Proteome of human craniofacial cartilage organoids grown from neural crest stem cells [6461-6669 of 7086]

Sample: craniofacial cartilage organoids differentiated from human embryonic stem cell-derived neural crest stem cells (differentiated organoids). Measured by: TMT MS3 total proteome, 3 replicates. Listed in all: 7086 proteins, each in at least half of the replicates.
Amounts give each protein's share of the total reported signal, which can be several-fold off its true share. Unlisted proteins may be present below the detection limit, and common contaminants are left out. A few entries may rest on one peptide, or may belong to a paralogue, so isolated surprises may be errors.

CLIP3 (CAP-Gly domain-containing linker protein 3): 5.8 ppm; NR2C2AP (Nuclear receptor 2C2-associated protein): 5.8 ppm; RC3H2 (Roquin-2): 5.8 ppm; FAM86B2 (Putative protein N-methyltransferase FAM86B2): 5.8 ppm; FZD3 (Frizzled-3): 5.8 ppm; CCNL1 (Cyclin-L1): 5.8 ppm; TPST2 (Protein-tyrosine sulfotransferase 2): 5.8 ppm; SLC66A2 (Solute carrier family 66 member 2): 5.8 ppm; PIEZO2 (Piezo-type mechanosensitive ion channel component 2): 5.7 ppm; JSRP1 (Junctional sarcoplasmic reticulum protein 1): 5.7 ppm, detected in 2 of 3; E2F4 (Transcription factor E2F4): 5.7 ppm; UQCC4 (Ubiquinol-cytochrome c reductase complex assembly factor 4): 5.7 ppm; CYB5R2 (NADH-cytochrome b5 reductase 2): 5.7 ppm; TNKS (Poly [ADP-ribose] polymerase tankyrase-1): 5.7 ppm; KLHL29 (Kelch-like protein 29): 5.7 ppm; CDH15 (Cadherin-15): 5.6 ppm, detected in 2 of 3; MAFG (Transcription factor MafG): 5.6 ppm; PPP1R3F (Protein phosphatase 1 regulatory subunit 3F): 5.6 ppm; LRFN3 (Leucine-rich repeat and fibronectin type-III domain-containing protein 3): 5.6 ppm; MTRF1 (Peptide chain release factor 1, mitochondrial): 5.6 ppm; UBA52 (Ubiquitin-ribosomal protein eL40 fusion protein): 5.6 ppm; NAA38 (N-alpha-acetyltransferase 38, NatC auxiliary subunit): 5.5 ppm; DHRS2 (Dehydrogenase/reductase SDR family member 2, mitochondrial): 5.5 ppm; RETREG1 (Reticulophagy regulator 1): 5.5 ppm; USP32 (Ubiquitin carboxyl-terminal hydrolase 32): 5.5 ppm; MEGF9 (Multiple epidermal growth factor-like domains protein 9): 5.5 ppm; FBXL3 (F-box/LRR-repeat protein 3): 5.5 ppm.
MCOLN1 (Mucolipin-1): 5.5 ppm; PTPRE (Receptor-type tyrosine-protein phosphatase epsilon): 5.5 ppm; H1-6 (Histone H1t): 5.5 ppm; FES (Tyrosine-protein kinase Fes/Fps): 5.4 ppm; DCAF15 (DDB1- and CUL4-associated factor 15): 5.4 ppm; PLP2 (Proteolipid protein 2): 5.4 ppm; PEX2 (Peroxisome biogenesis factor 2): 5.4 ppm; TG (Thyroglobulin): 5.4 ppm; RAVER2 (Ribonucleoprotein PTB-binding 2): 5.4 ppm; GFOD1 (Glucose-fructose oxidoreductase domain-containing protein 1): 5.4 ppm; TUBE1 (Tubulin epsilon chain): 5.4 ppm; EPC1 (Enhancer of polycomb homolog 1): 5.4 ppm; MANBAL (Protein MANBAL): 5.3 ppm; EFCAB14 (EF-hand calcium-binding domain-containing protein 14): 5.3 ppm; BACH2 (Transcription regulator protein BACH2): 5.3 ppm; ACVR2B (Activin receptor type-2B): 5.3 ppm; CNTNAP2 (Contactin-associated protein-like 2): 5.3 ppm; PHF1 (PHD finger protein 1): 5.3 ppm; PHAF1 (Phagosome assembly factor 1): 5.3 ppm; LYSMD1 (LysM and putative peptidoglycan-binding domain-containing protein 1): 5.3 ppm; NEURL4 (Neuralized-like protein 4): 5.3 ppm; FBXW8 (F-box/WD repeat-containing protein 8): 5.3 ppm; BAD (Bcl2-associated agonist of cell death): 5.3 ppm; GDF6 (Growth/differentiation factor 6): 5.2 ppm; HOMER2 (Homer protein homolog 2): 5.2 ppm; SLC7A6 (Y+L amino acid transporter 2): 5.2 ppm; PARP16 (Protein mono-ADP-ribosyltransferase PARP16): 5.2 ppm.
NKAIN3 (Sodium/potassium-transporting ATPase subunit beta-1-interacting protein 3): 5.2 ppm; CACHD1 (VWFA and cache domain-containing protein 1): 5.2 ppm; PPTC7 (Protein phosphatase PTC7 homolog): 5.2 ppm; HOXA2 (Homeobox protein Hox-A2): 5.2 ppm; DNLZ (DNL-type zinc finger protein): 5.2 ppm; LRRC1 (Leucine-rich repeat-containing protein 1): 5.1 ppm; GOLT1B (Vesicle transport protein GOT1B): 5.1 ppm; PABPN1 (Polyadenylate-binding protein 2): 5.1 ppm; ZSCAN21 (Zinc finger and SCAN domain-containing protein 21): 5.1 ppm; DNER (Delta and Notch-like epidermal growth factor-related receptor): 5.1 ppm; PAX3 (Paired box protein Pax-3): 5.1 ppm; DPF3 (Zinc finger protein DPF3): 5.1 ppm; RNF169 (E3 ubiquitin-protein ligase RNF169): 5.1 ppm; DUSP6 (Dual specificity protein phosphatase 6): 5.1 ppm; AP5B1 (AP-5 complex subunit beta-1): 5 ppm; CMTM4 (CKLF-like MARVEL transmembrane domain-containing protein 4): 5 ppm; ZNF189 (Zinc finger protein 189): 5 ppm; KLF4 (Krueppel-like factor 4): 5 ppm; ENOX2 (Ecto-NOX disulfide-thiol exchanger 2): 5 ppm; TMEM175 (Endosomal/lysosomal proton channel TMEM175): 5 ppm; BMPR2 (Bone morphogenetic protein receptor type-2): 5 ppm; APH1A (Gamma-secretase subunit APH-1A): 5 ppm; AMZ2 (Archaemetzincin-2): 5 ppm; PTPRD (Receptor-type tyrosine-protein phosphatase delta): 5 ppm; SDS (L-serine dehydratase/L-threonine deaminase): 5 ppm; SH3GL3 (Endophilin-A3): 5 ppm; CENPK (Centromere protein K): 5 ppm.
TTC12 (Tetratricopeptide repeat protein 12): 4.9 ppm; ZBTB2 (Zinc finger and BTB domain-containing protein 2): 4.9 ppm; PCNX3 (Pecanex-like protein 3): 4.9 ppm; SNX16 (Sorting nexin-16): 4.9 ppm; PHETA1 (Sesquipedalian-1): 4.9 ppm; SUGCT (Succinyl-CoA:glutarate CoA-transferase): 4.9 ppm; HACD4 (Very-long-chain (3R)-3-hydroxyacyl-CoA dehydratase 4): 4.9 ppm; TRAF7 (E3 ubiquitin-protein ligase TRAF7): 4.9 ppm; HSD17B14 (L-fucose dehydrogenase): 4.9 ppm; PPCDC (Phosphopantothenoylcysteine decarboxylase): 4.9 ppm; HSPBAP1 (HSPB1-associated protein 1): 4.9 ppm; INO80C (INO80 complex subunit C): 4.9 ppm; AP4M1 (AP-4 complex subunit mu-1): 4.9 ppm; TMEM243 (Transmembrane protein 243): 4.9 ppm; ARHGAP33 (Rho GTPase-activating protein 33): 4.9 ppm; GYPC (Glycophorin-C): 4.9 ppm; NLGN2 (Neuroligin-2): 4.9 ppm; TSPAN15 (Tetraspanin-15): 4.9 ppm; GZMA (Granzyme A): 4.8 ppm; GRAMD1B (Protein Aster-B): 4.8 ppm; SOX13 (Transcription factor SOX-13): 4.8 ppm; TENM1 (Teneurin-1): 4.8 ppm; ZNF414 (Zinc finger protein 414): 4.8 ppm; ZNF777 (Zinc finger protein 777): 4.8 ppm; PISD (Phosphatidylserine decarboxylase proenzyme, mitochondrial): 4.8 ppm; TCP11L2 (T-complex protein 11-like protein 2): 4.8 ppm; GMCL2 (Germ cell-less protein-like 2): 4.8 ppm.
PXDNL (Probable oxidoreductase PXDNL): 4.8 ppm; STK17B (Serine/threonine-protein kinase 17B): 4.8 ppm; NKX6-1 (Homeobox protein Nkx-6.1): 4.8 ppm; JAKMIP2 (Janus kinase and microtubule-interacting protein 2): 4.8 ppm; DGKI (Diacylglycerol kinase iota): 4.7 ppm; NAT1 (Arylamine N-acetyltransferase 1): 4.7 ppm; TBKBP1 (TANK-binding kinase 1-binding protein 1): 4.7 ppm; CASQ1 (Calsequestrin-1): 4.7 ppm, detected in 2 of 3; CRCP (DNA-directed RNA polymerase III subunit RPC9): 4.7 ppm; PDE8A (High affinity cAMP-specific and IBMX-insensitive 3',5'-cyclic phosphodiesterase 8A): 4.7 ppm; DACH2 (Dachshund homolog 2): 4.7 ppm; CSF1 (Macrophage colony-stimulating factor 1): 4.7 ppm; SRF (Serum response factor): 4.7 ppm; KBTBD4 (Kelch repeat and BTB domain-containing protein 4): 4.7 ppm; FAAP100 (Fanconi anemia core complex-associated protein 100): 4.6 ppm; ATP5PF (ATP synthase peripheral stalk subunit F6, mitochondrial): 4.6 ppm; ZNF652 (Zinc finger protein 652): 4.6 ppm; SLC35B1 (Solute carrier family 35 member B1): 4.6 ppm; STRIP2 (Striatin-interacting protein 2): 4.6 ppm; NAPEPLD (N-acyl-phosphatidylethanolamine-hydrolyzing phospholipase D): 4.6 ppm; FAM98C (Protein FAM98C): 4.5 ppm; RNF141 (RING finger protein 141): 4.5 ppm; DIRAS1 (GTP-binding protein Di-Ras1): 4.5 ppm; MNT (Max-binding protein MNT): 4.5 ppm; CXCL14 (C-X-C motif chemokine 14): 4.5 ppm; SLX4 (Structure-specific endonuclease subunit SLX4): 4.5 ppm; SYNGR1 (Synaptogyrin-1): 4.4 ppm.
LMX1B (LIM homeobox transcription factor 1-beta): 4.4 ppm; YDJC (Carbohydrate deacetylase): 4.4 ppm; GRIA2 (Glutamate receptor 2): 4.4 ppm; MTRFR (Mitochondrial translation release factor in rescue): 4.4 ppm; ASXL1 (Polycomb group protein ASXL1): 4.4 ppm; CEP57 (Centrosomal protein of 57 kDa): 4.4 ppm; PRKAR1B (cAMP-dependent protein kinase type I-beta regulatory subunit): 4.4 ppm; TXNDC11 (Thioredoxin domain-containing protein 11): 4.3 ppm; TMEM127 (Transmembrane protein 127): 4.3 ppm; KLHL40 (Kelch-like protein 40): 4.3 ppm; AP5S1 (AP-5 complex subunit sigma-1): 4.3 ppm; CYP27A1 (Sterol 26-hydroxylase, mitochondrial): 4.3 ppm; SSH2 (Protein phosphatase Slingshot homolog 2): 4.3 ppm; SELENOI (Ethanolaminephosphotransferase 1): 4.3 ppm; ACTA1 (Actin, alpha skeletal muscle): 4.3 ppm, detected in 2 of 3; ZNF689 (Zinc finger protein 689): 4.3 ppm; CELF5 (CUGBP Elav-like family member 5): 4.3 ppm, detected in 2 of 3; ANAPC16 (Anaphase-promoting complex subunit 16): 4.2 ppm; ANAPC13 (Anaphase-promoting complex subunit 13): 4.2 ppm; CAB39L (Calcium-binding protein 39-like): 4.2 ppm; DNAAF9 (Dynein axonemal assembly factor 9): 4.2 ppm; PLP1 (Myelin proteolipid protein): 4.2 ppm; RNASE4 (Ribonuclease 4): 4.2 ppm; POLR3K (DNA-directed RNA polymerase III subunit RPC10): 4.2 ppm; MAP9 (Microtubule-associated protein 9): 4.2 ppm; RND2 (Rho-related GTP-binding protein RhoN): 4.2 ppm; BTBD1 (BTB/POZ domain-containing protein 1): 4.2 ppm.
ZNF805 (Zinc finger protein 805): 4.2 ppm; ARID5B (AT-rich interactive domain-containing protein 5B): 4.2 ppm; COX11 (Cytochrome c oxidase assembly protein COX11, mitochondrial): 4.2 ppm; FAM83D (Protein FAM83D): 4.2 ppm; NSUN3 (tRNA (cytosine(34)-C(5))-methyltransferase, mitochondrial): 4.2 ppm; KLHDC8B (Kelch domain-containing protein 8B): 4.1 ppm; SGO1 (Shugoshin 1): 4.1 ppm; ZNF366 (Zinc finger protein 366): 4.1 ppm; FBXL4 (F-box/LRR-repeat protein 4): 4.1 ppm; GZF1 (GDNF-inducible zinc finger protein 1): 4.1 ppm; UQCC3 (Ubiquinol-cytochrome-c reductase complex assembly factor 3): 4.1 ppm; ZNF92 (Zinc finger protein 92): 4.1 ppm; SLC36A4 (Neutral amino acid uniporter 4): 4.1 ppm; ESCO2 (N-acetyltransferase ESCO2): 4.1 ppm; AIG1 (Androgen-induced gene 1 protein): 4 ppm; RPP21 (Ribonuclease P protein subunit p21): 4 ppm; DYNLT2B (Dynein light chain Tctex-type protein 2B): 4 ppm; TMCO6 (Transmembrane and coiled-coil domain-containing protein 6): 4 ppm; TBC1D25 (TBC1 domain family member 25): 4 ppm; ZNHIT1 (Zinc finger HIT domain-containing protein 1): 4 ppm; TBC1D9 (TBC1 domain family member 9): 4 ppm; PEDS1 (Plasmanylethanolamine desaturase 1): 4 ppm; SULT1E1 (Sulfotransferase 1E1): 4 ppm, detected in 2 of 3; NAA80 (N-alpha-acetyltransferase 80): 3.9 ppm; ZNF724 (Zinc finger protein 724): 3.9 ppm; RGMA (Repulsive guidance molecule A): 3.9 ppm; RANBP17 (Ran-binding protein 17): 3.9 ppm.
TRAF5 (TNF receptor-associated factor 5): 3.9 ppm; WSCD1 (Sialate:O-sulfotransferase 1): 3.9 ppm; ERCC8 (DNA excision repair protein ERCC-8): 3.9 ppm; CACNA2D3 (Voltage-dependent calcium channel subunit alpha-2/delta-3): 3.9 ppm; ID4 (DNA-binding protein inhibitor ID-4): 3.8 ppm; SLC43A2 (Large neutral amino acids transporter small subunit 4): 3.8 ppm; CENATAC (Centrosomal AT-AC splicing factor): 3.8 ppm; ELOVL4 (Very long chain fatty acid elongase 4): 3.8 ppm; KANK4 (KN motif and ankyrin repeat domain-containing protein 4): 3.8 ppm; CNTNAP3 (Contactin-associated protein-like 3): 3.8 ppm; SPATA31F1 (Protein SPATA31F1): 3.8 ppm, detected in 2 of 3; EXT1 (Exostosin-1): 3.8 ppm; DOT1L (Histone-lysine N-methyltransferase, H3 lysine-79 specific): 3.8 ppm; ZCCHC4 (rRNA N(6)-adenosine-methyltransferase ZCCHC4): 3.8 ppm; BAP1 (Ubiquitin carboxyl-terminal hydrolase BAP1): 3.8 ppm; KDM6B (Lysine-specific demethylase 6B): 3.8 ppm; PMAIP1 (Phorbol-12-myristate-13-acetate-induced protein 1): 3.8 ppm; DBF4 (Protein DBF4 homolog A): 3.7 ppm; DNAJC30 (DnaJ homolog subfamily C member 30, mitochondrial): 3.7 ppm; ARSK (Arylsulfatase K): 3.7 ppm.